## At4g24330 – At4g24330 in Arabidopsis thaliana

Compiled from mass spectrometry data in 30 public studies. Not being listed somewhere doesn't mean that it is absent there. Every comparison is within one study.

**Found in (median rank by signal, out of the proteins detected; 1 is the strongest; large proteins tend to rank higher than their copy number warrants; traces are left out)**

- root [rank 1200 of 6600 (5 studies, 550 to 2000)]
- mature pollen [rank 1300 of 3700 (1 study)]
- cultured cells [rank 1600 of 5100 (2 studies, 1300 to 1900)]
- seedling [rank 1800 of 4500 (8 studies, middle half 1500 to 2200)]
- shoot [rank 2100 of 6000 (3 studies, 1400 to 2600)]
- rosette [rank 1900 of 4600 (2 studies, 1700 to 2100)]
- leaf epidermis [rank 2000 of 3700 (1 study)]
- whole plant [rank 2300 of 4800 (4 studies, 1800 to 3000)]
- seed [rank 3000 of 7800 (1 study)]
- leaf epidermis (Arabidopsis thaliana with Fusarium graminearum) [rank 2200 of 3600 (1 study)]
- leaf [rank 2500 of 4300 (1 study)]
- cell suspension culture [rank 2800 of 4800 (1 study)]

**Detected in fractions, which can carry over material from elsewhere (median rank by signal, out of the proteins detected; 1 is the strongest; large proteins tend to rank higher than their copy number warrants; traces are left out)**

- inflorescence, nuclei-enriched extract [rank 690 of 3200 (1 study)]
- root, plasma membrane [rank 910 of 4800 (1 study)]

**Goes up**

- 3-day-old Arabidopsis thaliana seedlings | heterozygous uS10c deletion vs wild type | 7.2-fold (n=3)
- 3-day-old Arabidopsis thaliana seedlings | bpg2 mutant with heterozygous uS10c deletion vs wild type | 6.5-fold (n=3)

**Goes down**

- seeds of Arabidopsis thaliana accession Cvi-0 vs seeds of Arabidopsis thaliana accession Col-0 | Cvi-0 vs Col-0, imbibed seeds, polysomal fraction | 2.3-fold (n=3)
- Arabidopsis thaliana Col-0 plants | carbon starvation vs control with carbon | 4-fold (n=4)
- Arabidopsis thaliana plants | nitrogen starvation vs control with nitrogen, in atg5 knockout | 1.8-fold (n=4)
- Arabidopsis thaliana plants | carbon starvation vs control with carbon, in atg7 knockout | 1.6-fold (n=4)
- Arabidopsis thaliana plants | carbon starvation vs control with carbon, in atg8 nine-gene mutant | 2-fold (n=4)
- Arabidopsis thaliana plants | nitrogen starvation vs control with nitrogen, in atg8 nine-gene mutant | 1.7-fold (n=4)

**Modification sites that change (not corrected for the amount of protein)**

- K195 ubiquitination (K-ε-GG) (AT4G24330): 10-day-old Arabidopsis thaliana seedlings | dexamethasone (10 µM, 6 h, VND7 induction) vs mock, in VND7-VP16-GR line | quantified only in VND7 DEX (n=4)